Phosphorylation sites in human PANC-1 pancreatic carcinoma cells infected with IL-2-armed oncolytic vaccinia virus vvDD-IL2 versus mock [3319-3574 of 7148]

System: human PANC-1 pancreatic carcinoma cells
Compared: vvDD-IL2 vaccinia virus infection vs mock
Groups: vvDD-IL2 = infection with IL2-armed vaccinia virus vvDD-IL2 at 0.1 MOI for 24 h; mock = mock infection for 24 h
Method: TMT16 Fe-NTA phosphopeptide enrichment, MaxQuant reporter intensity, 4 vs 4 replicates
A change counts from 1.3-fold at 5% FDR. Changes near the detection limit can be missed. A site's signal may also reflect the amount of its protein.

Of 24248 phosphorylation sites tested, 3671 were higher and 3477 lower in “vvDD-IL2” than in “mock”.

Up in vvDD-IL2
KTN1 S206 – Kinectin [Q86UP2] | 1.7x, 4/4 agree
TP53BP1 S532 – TP53-binding protein 1 [Q12888] | 1.7x, 4/4 agree
NSD1 S503 – Histone-lysine N-methyltransferase, H3 lysine-36 specific [Q96L73] | 1.7x, 4/4 agree
PUM3 S27 – Pumilio homolog 3 [Q15397] | 1.7x, 4/4 agree
SRRM1 S161 – Serine/arginine repetitive matrix protein 1 [Q8IYB3] | 1.7x, 4/4 agree
TOP2A S1495 – DNA topoisomerase 2-alpha [P11388] | 1.7x, 4/4 agree
RBM3 S71 – RNA-binding protein 3 [P98179] | 1.7x, 4/4 agree
DIP2B Y98 – Disco-interacting protein 2 homolog B [Q9P265] | 1.7x, 4/4 agree
RAI1 S1247 – Retinoic acid-induced protein 1 [Q7Z5J4] | 1.7x, 4/4 agree
AKAP12 S1753 – A-kinase anchor protein 12 [Q02952] | 1.7x, 4/4 agree
RIOK3 T228 – Serine/threonine-protein kinase RIO3 [O14730] | 1.7x, 4/4 agree
OPG149 S14 – Resolvase OPG149 [Q80HV3] from Vaccinia virus | 1.7x, 4/4 agree
PHF20L1 S435 – PHD finger protein 20-like protein 1 [A8MW92] | 1.7x, 4/4 agree
FMR1 S557 – Fragile X messenger ribonucleoprotein 1 [Q06787] | 1.7x, 4/4 agree
KRT8 S15 – Keratin, type II cytoskeletal 8 [P05787] | 1.7x, 4/4 agree
COPG1 S12 – Coatomer subunit gamma-1 [Q9Y678] | 1.7x, 4/4 agree
SCML2 S9 – Sex comb on midleg-like protein 2 [Q9UQR0] | 1.7x, 4/4 agree
XPC S66 – DNA repair protein complementing XP-C cells [Q01831] | 1.7x, 4/4 agree
HNRNPC S166 – Heterogeneous nuclear ribonucleoproteins C1/C2 [P07910] | 1.7x, 4/4 agree
RPS6 T241 – Small ribosomal subunit protein eS6 [P62753] | 1.7x, 4/4 agree
OXR1 S346 – Oxidation resistance protein 1 [Q8N573] | 1.7x, 4/4 agree
THOC2 S1262 – THO complex subunit 2 [Q8NI27] | 1.7x, 4/4 agree
MPDZ S1159 – Multiple PDZ domain protein [O75970] | 1.7x, 4/4 agree
GCC2 S11 – GRIP and coiled-coil domain-containing protein 2 [Q8IWJ2] | 1.7x, 4/4 agree
PALLD S893 – Palladin [Q8WX93] | 1.7x, 4/4 agree
TLK1 S134 – Serine/threonine-protein kinase tousled-like 1 [Q9UKI8] | 1.7x, 4/4 agree
RREB1 S175 – Ras-responsive element-binding protein 1 [Q92766] | 1.7x, 4/4 agree
RBM14 S627 – RNA-binding protein 14 [Q96PK6] | 1.7x, 4/4 agree
NBR1 S673 – Next to BRCA1 gene 1 protein [Q14596] | 1.7x, 4/4 agree
BLTP1 S1312 – Bridge-like lipid transfer protein family member 1 [Q2LD37] | 1.7x, 4/4 agree
RHBDF2 S117 – Inactive rhomboid protein 2 [Q6PJF5] | 1.7x, 4/4 agree
ZRSR2P1 S435 – U2 small nuclear ribonucleoprotein auxiliary factor 35 kDa subunit-related protein 1 [Q15695] | 1.7x, 4/4 agree
PARD3 S1223 – Partitioning defective 3 homolog [Q8TEW0] | 1.7x, 4/4 agree
PHRF1 S1180 – PHD and RING finger domain-containing protein 1 [Q9P1Y6] | 1.7x, 4/4 agree
CD2AP T231 – CD2-associated protein [Q9Y5K6] | 1.7x, 4/4 agree
PALS1 S25 – Protein PALS1 [Q8N3R9] | 1.7x, 4/4 agree
CLCN7 S9 – H(+)/Cl(-) exchange transporter 7 [P51798] | 1.7x, 4/4 agree
EIF4G1 S1098 – Eukaryotic translation initiation factor 4 gamma 1 [Q04637] | 1.7x, 4/4 agree
RELL1 S157 – RELT-like protein 1 [Q8IUW5] | 1.7x, 4/4 agree
FAM120A S506 – Constitutive coactivator of PPAR-gamma-like protein 1 [Q9NZB2] | 1.7x, 4/4 agree
KIRREL1 S692 – Kin of IRRE-like protein 1 [Q96J84] | 1.7x, 4/4 agree
MRTFB S209 – Myocardin-related transcription factor B [Q9ULH7] | 1.7x, 4/4 agree
NUP62 S2 – Nuclear pore glycoprotein p62 [P37198] | 1.7x, 4/4 agree
NUDT5 S3 – ADP-sugar pyrophosphatase [Q9UKK9] | 1.7x, 4/4 agree
SQSTM1 S306 – Sequestosome-1 [Q13501] | 1.7x, 4/4 agree
TTC14 S629 – Tetratricopeptide repeat protein 14 [Q96N46] | 1.7x, 4/4 agree
TCOF1 S1473 – Treacle protein [Q13428] | 1.7x, 4/4 agree
ACTN4 S763 – Alpha-actinin-4 [O43707] | 1.7x, 4/4 agree
RBM15 S722 – RNA-binding protein 15 [Q96T37] | 1.7x, 4/4 agree
AMFR S542 – E3 ubiquitin-protein ligase AMFR [Q9UKV5] | 1.7x, 4/4 agree
UIMC1 S224 – BRCA1-A complex subunit RAP80 [Q96RL1] | 1.7x, 4/4 agree
RRM2 S26 – Ribonucleoside-diphosphate reductase subunit M2 [P31350] | 1.7x, 4/4 agree
USP39 S97 – U4/U6.U5 tri-snRNP-associated protein 2 [Q53GS9] | 1.7x, 4/4 agree
CDC42EP4 S174 – Cdc42 effector protein 4 [Q9H3Q1] | 1.7x, 4/4 agree
SP100 S231 – Nuclear autoantigen Sp-100 [P23497] | 1.7x, 4/4 agree
LMNA S618 – Prelamin-A/C [P02545] | 1.7x, 4/4 agree
CHTOP S40 – Chromatin target of PRMT1 protein [Q9Y3Y2] | 1.7x, 4/4 agree
EIF5B S460 – Eukaryotic translation initiation factor 5B [O60841] | 1.7x, 4/4 agree
ATF7 S97 – Cyclic AMP-dependent transcription factor ATF-7 [P17544] | 1.7x, 4/4 agree
UBR5 T637 – E3 ubiquitin-protein ligase UBR5 [O95071] | 1.7x, 4/4 agree
BAZ1B S166 – Tyrosine-protein kinase BAZ1B [Q9UIG0] | 1.7x, 4/4 agree
MIER3 T163 and/or S168 – Mesoderm induction early response protein 3 [Q7Z3K6] | 1.7x, 4/4 agree
AHCTF1 S1087 – Protein ELYS [Q8WYP5] | 1.7x, 4/4 agree
SERBP1 S63 – SERPINE1 mRNA-binding protein 1 [Q8NC51] | 1.7x, 4/4 agree
SERBP1 S85 – SERPINE1 mRNA-binding protein 1 [Q8NC51] | 1.7x, 4/4 agree
VIM Y11 – Vimentin [P08670] | 1.7x, 4/4 agree
LAS1L S246 and/or S249 – Ribosomal biogenesis protein LAS1L [Q9Y4W2] | 1.7x, 4/4 agree
BAIAP2 S256 – BAR/IMD domain-containing adapter protein 2 [Q9UQB8] | 1.7x, 4/4 agree
NOL9 S39 – Polynucleotide 5'-hydroxyl-kinase NOL9 [Q5SY16] | 1.7x, 4/4 agree
TET3 T792 – Methylcytosine dioxygenase TET3 [O43151] | 1.7x, 4/4 agree
MARCKS S118 – Myristoylated alanine-rich C-kinase substrate [P29966] | 1.7x, 4/4 agree
UIMC1 S101 – BRCA1-A complex subunit RAP80 [Q96RL1] | 1.7x, 4/4 agree
PTMS S101 – Parathymosin [P20962] | 1.7x, 4/4 agree
ZNF608 S477 – Zinc finger protein 608 [Q9ULD9] | 1.7x, 4/4 agree
SPECC1 S317 – Cytospin-B [Q5M775] | 1.7x, 4/4 agree
OPG110 S91 – Late transcription elongation factor OPG110 [P07242] from Vaccinia virus | 1.7x, 4/4 agree
THRAP3 S379 – Thyroid hormone receptor-associated protein 3 [Q9Y2W1] | 1.7x, 4/4 agree
AHNAK S4960 – Neuroblast differentiation-associated protein AHNAK [Q09666] | 1.7x, 4/4 agree
NFIB S264 – Nuclear factor 1 [O00712] | 1.7x, 4/4 agree
ZC3H11A S758 – Zinc finger CCCH domain-containing protein 11A [O75152] | 1.7x, 4/4 agree
CPSF6 S513 – Cleavage and polyadenylation specificity factor subunit 6 [Q16630] | 1.7x, 4/4 agree
LIMA1 S658 – LIM domain and actin-binding protein 1 [Q9UHB6] | 1.7x, 4/4 agree
SRRT S319 – Serrate RNA effector molecule homolog [Q9BXP5] | 1.7x, 4/4 agree
PABPC4 S644 – Polyadenylate-binding protein 4 [Q13310] | 1.7x, 4/4 agree
ACIN1 S710 – Apoptotic chromatin condensation inducer in the nucleus [Q9UKV3] | 1.7x, 4/4 agree
PHF3 S1898 – PHD finger protein 3 [Q92576] | 1.7x, 4/4 agree
ACIN1 S700 – Apoptotic chromatin condensation inducer in the nucleus [Q9UKV3] | 1.7x, 4/4 agree
DBN1 T346 – Drebrin [Q16643] | 1.7x, 4/4 agree
HNRNPA2B1 S324 – Heterogeneous nuclear ribonucleoproteins A2/B1 [P22626] | 1.7x, 4/4 agree
SRRM2 S1876 – Serine/arginine repetitive matrix protein 2 [Q9UQ35] | 1.7x, 4/4 agree
TOP2A S1452 – DNA topoisomerase 2-alpha [P11388] | 1.7x, 4/4 agree
KTN1 S1009 – Kinectin [Q86UP2] | 1.7x, 4/4 agree
BOD1L1 S2843 – Biorientation of chromosomes in cell division protein 1-like 1 [Q8NFC6] | 1.7x, 4/4 agree
FKBP4 S15 – Peptidyl-prolyl cis-trans isomerase FKBP4 [Q02790] | 1.7x, 4/4 agree
MAP1B S1973 – Microtubule-associated protein 1B [P46821] | 1.7x, 4/4 agree
CHERP S857 – Calcium homeostasis endoplasmic reticulum protein [Q8IWX8] | 1.7x, 4/4 agree
MED13 S395 – Mediator of RNA polymerase II transcription subunit 13 [Q9UHV7] | 1.7x, 4/4 agree
CLMN S524 – Calmin [Q96JQ2] | 1.7x, 4/4 agree
HNRNPH3 S338 – Heterogeneous nuclear ribonucleoprotein H3 [P31942] | 1.7x, 4/4 agree
ACBD5 S388 – Acyl-CoA-binding domain-containing protein 5 [Q5T8D3] | 1.7x, 4/4 agree
RBMX S165 – RNA-binding motif protein, X chromosome [P38159] | 1.7x, 4/4 agree
FUBP3 S347 – Far upstream element-binding protein 3 [Q96I24] | 1.7x, 4/4 agree
WRNIP1 S151 – ATPase WRNIP1 [Q96S55] | 1.7x, 4/4 agree
MIB1 S411 – E3 ubiquitin-protein ligase MIB1 [Q86YT6] | 1.7x, 4/4 agree
INTS13 S596 – Integrator complex subunit 13 [Q9NVM9] | 1.7x, 4/4 agree
PLEKHA7 S121 – Pleckstrin homology domain-containing family A member 7 [Q6IQ23] | 1.7x, 4/4 agree
AHNAK S5186 – Neuroblast differentiation-associated protein AHNAK [Q09666] | 1.7x, 4/4 agree
ZNF652 S216 – Zinc finger protein 652 [Q9Y2D9] | 1.7x, 4/4 agree
PICALM S308 – Phosphatidylinositol-binding clathrin assembly protein [Q13492] | 1.7x, 4/4 agree
AHNAK2 S3408 – Protein AHNAK2 [Q8IVF2] | 1.7x, 4/4 agree
MDC1 S1086 – Mediator of DNA damage checkpoint protein 1 [Q14676] | 1.7x, 4/4 agree
XPC T349 – DNA repair protein complementing XP-C cells [Q01831] | 1.7x, 4/4 agree
MCM2 S170 – DNA replication licensing factor MCM2 [P49736] | 1.7x, 4/4 agree
ITPRID2 S1053 – Protein ITPRID2 [P28290] | 1.7x, 4/4 agree
MISP S471 – Mitotic interactor and substrate of PLK1 [Q8IVT2] | 1.7x, 4/4 agree
NPAT S1296 – Protein NPAT [Q14207] | 1.7x, 4/4 agree
CTTN S5 – Src substrate cortactin [Q14247] | 1.7x, 4/4 agree
PPM1G S183 – Protein phosphatase 1G [O15355] | 1.7x, 4/4 agree
TOR1AIP1 S317 – Torsin-1A-interacting protein 1 [Q5JTV8] | 1.7x, 4/4 agree
MAP1B S1772 – Microtubule-associated protein 1B [P46821] | 1.7x, 4/4 agree
RAB3GAP1 S537 – Rab3 GTPase-activating protein catalytic subunit [Q15042] | 1.7x, 4/4 agree
NFIL3 S210 – Nuclear factor interleukin-3-regulated protein [Q16649] | 1.7x, 4/4 agree
PLEKHG3 S52 – Pleckstrin homology domain-containing family G member 3 [A1L390] | 1.7x, 4/4 agree
PRKAB1 S49 – 5'-AMP-activated protein kinase subunit beta-1 [Q9Y478] | 1.7x, 4/4 agree
RBM15B S562 – Putative RNA-binding protein 15B [Q8NDT2] | 1.7x, 4/4 agree
CCNL1 S478 – Cyclin-L1 [Q9UK58] | 1.7x, 4/4 agree
CALCOCO2 S271 – Calcium-binding and coiled-coil domain-containing protein 2 [Q13137] | 1.7x, 4/4 agree
LSM14A S227 – Protein LSM14 homolog A [Q8ND56] | 1.7x, 4/4 agree

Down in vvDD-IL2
TDRD7 S859 – Tudor domain-containing protein 7 [Q8NHU6] | 1.6x, 4/4 agree
GPRIN1 S507 – G protein-regulated inducer of neurite outgrowth 1 [Q7Z2K8] | 1.6x, 4/4 agree
AKAP13 S983 – A-kinase anchor protein 13 [Q12802] | 1.6x, 4/4 agree
MKI67 S584 – Proliferation marker protein Ki-67 [P46013] | 1.6x, 4/4 agree
RIMBP3 S314 – RIMS-binding protein 3A [Q9UFD9] | 1.6x, 4/4 agree
KIAA1328 S273 – Protein hinderin [Q86T90] | 1.6x, 4/4 agree
CLN6 S31 – Ceroid-lipofuscinosis neuronal protein 6 [Q9NWW5] | 1.6x, 4/4 agree
TSC22D4 S190 – TSC22 domain family protein 4 [Q9Y3Q8] | 1.6x, 4/4 agree
COIL S226 – Coilin [P38432] | 1.6x, 4/4 agree
KIF4A S1038 – Chromosome-associated kinesin KIF4A [O95239] | 1.6x, 4/4 agree
ATAD5 S1244 – ATPase family AAA domain-containing protein 5 [Q96QE3] | 1.6x, 4/4 agree
PCNP S48 – PEST proteolytic signal-containing nuclear protein [Q8WW12] | 1.6x, 4/4 agree
MARCKS S167 – Myristoylated alanine-rich C-kinase substrate [P29966] | 1.6x, 4/4 agree
DHX32 S562 – Putative pre-mRNA-splicing factor ATP-dependent RNA helicase DHX32 [Q7L7V1] | 1.6x, 4/4 agree
LASP1 T68 – LIM and SH3 domain protein 1 [Q14847] | 1.6x, 4/4 agree
MKI67 S2466 – Proliferation marker protein Ki-67 [P46013] | 1.6x, 4/4 agree
NSRP1 T275 – Nuclear speckle splicing regulatory protein 1 [Q9H0G5] | 1.6x, 4/4 agree
GTSE1 S262 – G2 and S phase-expressed protein 1 [Q9NYZ3] | 1.6x, 4/4 agree
AHNAK S4386 – Neuroblast differentiation-associated protein AHNAK [Q09666] | 1.6x, 4/4 agree
EXOC4 T237 – Exocyst complex component 4 [Q96A65] | 1.6x, 4/4 agree
C2orf49 T198 – Ashwin [Q9BVC5] | 1.6x, 4/4 agree
ZNF646 S930 – Zinc finger protein 646 [O15015] | 1.6x, 4/4 agree
DOCK9 T1211 – Dedicator of cytokinesis protein 9 [Q9BZ29] | 1.6x, 4/4 agree
CENPF S276 – Centromere protein F [P49454] | 1.6x, 4/4 agree
DYNC1LI2 S381 – Cytoplasmic dynein 1 light intermediate chain 2 [O43237] | 1.6x, 4/4 agree
CSDE1 S514 – Cold shock domain-containing protein E1 [O75534] | 1.6x, 4/4 agree
POLDIP2 T292 – Polymerase delta-interacting protein 2 [Q9Y2S7] | 1.6x, 4/4 agree
ZNF768 T480 – Zinc finger protein 768 [Q9H5H4] | 1.6x, 4/4 agree
MAP3K20 T628 – Mitogen-activated protein kinase kinase kinase 20 [Q9NYL2] | 1.6x, 4/4 agree
ORC2 T116 – Origin recognition complex subunit 2 [Q13416] | 1.6x, 4/4 agree
MAP3K4 S1252 – Mitogen-activated protein kinase kinase kinase 4 [Q9Y6R4] | 1.6x, 4/4 agree
TROAP S98 – Tastin [Q12815] | 1.6x, 4/4 agree
NAV1 S672 – Neuron navigator 1 [Q8NEY1] | 1.6x, 4/4 agree
RAI1 S1431 – Retinoic acid-induced protein 1 [Q7Z5J4] | 1.6x, 4/4 agree
RBM23 S149 – Probable RNA-binding protein 23 [Q86U06] | 1.6x, 4/4 agree
ASH1L S884 – Histone-lysine N-methyltransferase ASH1L [Q9NR48] | 1.6x, 4/4 agree
ELAC2 S199 – Zinc phosphodiesterase ELAC protein 2 [Q9BQ52] | 1.6x, 4/4 agree
DEDD S182 – Death effector domain-containing protein [O75618] | 1.5x, 4/4 agree
MKI67 S2793 – Proliferation marker protein Ki-67 [P46013] | 1.5x, 4/4 agree
SCFD1 S303 – Sec1 family domain-containing protein 1 [Q8WVM8] | 1.5x, 4/4 agree
C2orf49 T197 – Ashwin [Q9BVC5] | 1.5x, 4/4 agree
MKI67 S460 – Proliferation marker protein Ki-67 [P46013] | 1.5x, 4/4 agree
PHLDB1 T477 – Pleckstrin homology-like domain family B member 1 [Q86UU1] | 1.5x, 4/4 agree
HDAC4 S266 – Histone deacetylase 4 [P56524] | 1.5x, 4/4 agree
GEMIN5 S778 – Gem-associated protein 5 [Q8TEQ6] | 1.5x, 4/4 agree
AHNAK T490 – Neuroblast differentiation-associated protein AHNAK [Q09666] | 1.5x, 4/4 agree
MACROH2A1 T129 – Core histone macro-H2A.1 [O75367] | 1.5x, 4/4 agree
UBAP2L S439 – Ubiquitin-associated protein 2-like [Q14157] | 1.5x, 4/4 agree
AKAP11 S1619 – A-kinase anchor protein 11 [Q9UKA4] | 1.5x, 4/4 agree
OFD1 S736 – Centriole and centriolar satellite protein OFD1 [O75665] | 1.5x, 4/4 agree
NUP98 S839 – Nuclear pore complex protein Nup98-Nup96 [P52948] | 1.5x, 4/4 agree
U2SURP S67 – U2 snRNP-associated SURP motif-containing protein [O15042] | 1.5x, 4/4 agree
TLE3 T321 – Transducin-like enhancer protein 3 [Q04726] | 1.5x, 4/4 agree
UBA5 S358 – Ubiquitin-like modifier-activating enzyme 5 [Q9GZZ9] | 1.5x, 4/4 agree
MPHOSPH9 S984 – M-phase phosphoprotein 9 [Q99550] | 1.5x, 4/4 agree
MAP1B S541 – Microtubule-associated protein 1B [P46821] | 1.5x, 4/4 agree
GFPT2 S244 – Glutamine--fructose-6-phosphate aminotransferase [isomerizing] 2 [O94808] | 1.5x, 4/4 agree
NUP153 S687 – Nuclear pore complex protein Nup153 [P49790] | 1.5x, 4/4 agree
NKAP S157 and/or T161 – NF-kappa-B-activating protein [Q8N5F7] | 1.5x, 4/4 agree
RSF1 S1245 – Remodeling and spacing factor 1 [Q96T23] | 1.5x, 4/4 agree
R3HDM1 S262 – R3H domain-containing protein 1 [Q15032] | 1.5x, 4/4 agree
ADAM17 S767 – Disintegrin and metalloproteinase domain-containing protein 17 [P78536] | 1.5x, 4/4 agree
CENPH Y57 – Centromere protein H [Q9H3R5] | 1.5x, 4/4 agree
PSMD2 S363 – 26S proteasome non-ATPase regulatory subunit 2 [Q13200] | 1.5x, 4/4 agree
RBM6 S263 – RNA-binding protein 6 [P78332] | 1.5x, 4/4 agree
BCLAF1 S753 – Bcl-2-associated transcription factor 1 [Q9NYF8] | 1.5x, 4/4 agree
RBBP8 S327 – DNA endonuclease RBBP8 [Q99708] | 1.5x, 4/4 agree
CLIP1 S195 – CAP-Gly domain-containing linker protein 1 [P30622] | 1.5x, 4/4 agree
DLGAP4 S665 – Disks large-associated protein 4 [Q9Y2H0] | 1.5x, 4/4 agree
PCM1 S861 and/or S866 and/or S869 – Pericentriolar material 1 protein [Q15154] | 1.5x, 4/4 agree
MAST2 S148 – Microtubule-associated serine/threonine-protein kinase 2 [Q6P0Q8] | 1.5x, 4/4 agree
PALB2 S387 – Partner and localizer of BRCA2 [Q86YC2] | 1.5x, 4/4 agree
LARP1 S327 – La-related protein 1 [Q6PKG0] | 1.5x, 4/4 agree
MKI67 S1740 – Proliferation marker protein Ki-67 [P46013] | 1.5x, 4/4 agree
FSCN1 S38 – Fascin [Q16658] | 1.5x, 4/4 agree
TLN2 T1843 – Talin-2 [Q9Y4G6] | 1.5x, 4/4 agree
ZNF195 S394 – Zinc finger protein 195 [O14628] | 1.5x, 4/4 agree
NFE2L2 S215 – Nuclear factor erythroid 2-related factor 2 [Q16236] | 1.5x, 4/4 agree
RRBP1 T274 – Ribosome-binding protein 1 [Q9P2E9] | 1.5x, 4/4 agree
RGS12 S16 – Regulator of G-protein signaling 12 [O14924] | 1.5x, 4/4 agree
NHERF2 S43 – Na(+)/H(+) exchange regulatory cofactor NHE-RF2 [Q15599] | 1.5x, 4/4 agree
HLTF S635 – Helicase-like transcription factor [Q14527] | 1.5x, 4/4 agree
TSEN54 S206 – tRNA-splicing endonuclease subunit Sen54 [Q7Z6J9] | 1.5x, 4/4 agree
EMD T67 – Emerin [P50402] | 1.5x, 4/4 agree
CDK16 S110 – Cyclin-dependent kinase 16 [Q00536] | 1.5x, 4/4 agree
RPL18A S135 – Large ribosomal subunit protein eL20 [Q02543] | 1.5x, 4/4 agree
DLG5 T984 – Disks large homolog 5 [Q8TDM6] | 1.5x, 4/4 agree
KRT18 S34 – Keratin, type I cytoskeletal 18 [P05783] | 1.5x, 4/4 agree
NUP62 S418 and/or T420 – Nuclear pore glycoprotein p62 [P37198] | 1.5x, 4/4 agree
NOP2 S616 – 28S rRNA (cytosine(4447)-C(5))-methyltransferase [P46087] | 1.5x, 4/4 agree
GPATCH1 S357 – G patch domain-containing protein 1 [Q9BRR8] | 1.5x, 4/4 agree
SZRD1 S74 – SUZ RNA-binding domain-containing [Q7Z422] | 1.5x, 4/4 agree
CNBD2 S97 – Cyclic nucleotide-binding domain-containing protein 2 [Q96M20] | 1.5x, 4/4 agree
HASPIN T97 – Serine/threonine-protein kinase haspin [Q8TF76] | 1.5x, 4/4 agree
AHNAK S5860 – Neuroblast differentiation-associated protein AHNAK [Q09666] | 1.5x, 4/4 agree
PPP1R10 T269 – Serine/threonine-protein phosphatase 1 regulatory subunit 10 [Q96QC0] | 1.5x, 4/4 agree
PXN S84 – Paxillin [P49023] | 1.5x, 4/4 agree
ENTHD2 S401 – AP-4 complex accessory subunit tepsin [A0A1B0GV70] | 1.5x, 4/4 agree
ITPRID2 S644 – Protein ITPRID2 [P28290] | 1.5x, 4/4 agree
BCL9L S88 – B-cell CLL/lymphoma 9-like protein [Q86UU0] | 1.5x, 4/4 agree
GPRC5B S360 – G-protein coupled receptor family C group 5 member B [Q9NZH0] | 1.5x, 4/4 agree
KMT2B T713 – Histone-lysine N-methyltransferase 2B [Q9UMN6] | 1.5x, 4/4 agree
SERBP1 S330 – SERPINE1 mRNA-binding protein 1 [Q8NC51] | 1.5x, 4/4 agree
SNUPN S75 – Snurportin-1 [O95149] | 1.5x, 4/4 agree
DEDD T184 – Death effector domain-containing protein [O75618] | 1.5x, 4/4 agree
GAPDH S83 – Glyceraldehyde-3-phosphate dehydrogenase [P04406] | 1.5x, 4/4 agree
SOAT1 S16 – Sterol O-acyltransferase 1 [P35610] | 1.5x, 4/4 agree
CASZ1 S874 – Zinc finger protein castor homolog 1 [Q86V15] | 1.5x, 4/4 agree
PAPOLA S24 – Poly(A) polymerase alpha [P51003] | 1.5x, 4/4 agree
RBM15B S552 – Putative RNA-binding protein 15B [Q8NDT2] | 1.5x, 4/4 agree
IGF2R S2484 – Cation-independent mannose-6-phosphate receptor [P11717] | 1.5x, 4/4 agree
SNX2 S185 – Sorting nexin-2 [O60749] | 1.5x, 4/4 agree
VIM S42 – Vimentin [P08670] | 1.5x, 4/4 agree
MAP4 S825 – Microtubule-associated protein [P27816] | 1.5x, 4/4 agree
FLNB S1316 – Filamin-B [O75369] | 1.5x, 4/4 agree
CLASP1 T1095 – CLIP-associating protein 1 [Q7Z460] | 1.5x, 4/4 agree
PBK T9 – Lymphokine-activated killer T-cell-originated protein kinase [Q96KB5] | 1.5x, 4/4 agree
LMNA S414 – Prelamin-A/C [P02545] | 1.5x, 4/4 agree
TTF1 S65 – Transcription termination factor 1 [Q15361] | 1.5x, 4/4 agree
SSX2IP S293 – Afadin- and alpha-actinin-binding protein [Q9Y2D8] | 1.5x, 4/4 agree
GIT2 S514 – ARF GTPase-activating protein GIT2 [Q14161] | 1.5x, 4/4 agree
PCNX3 S246 – Pecanex-like protein 3 [Q9H6A9] | 1.5x, 4/4 agree
THRAP3 T874 – Thyroid hormone receptor-associated protein 3 [Q9Y2W1] | 1.5x, 4/4 agree
MICALL1 S640 – MICAL-like protein 1 [Q8N3F8] | 1.5x, 4/4 agree
PRCC S241 – Proline-rich protein PRCC [Q92733] | 1.5x, 4/4 agree
NOP56 S554 – Nucleolar protein 56 [O00567] | 1.5x, 4/4 agree
PGM2L1 S175 – Glucose 1,6-bisphosphate synthase [Q6PCE3] | 1.5x, 4/4 agree
MICALL1 S644 – MICAL-like protein 1 [Q8N3F8] | 1.5x, 4/4 agree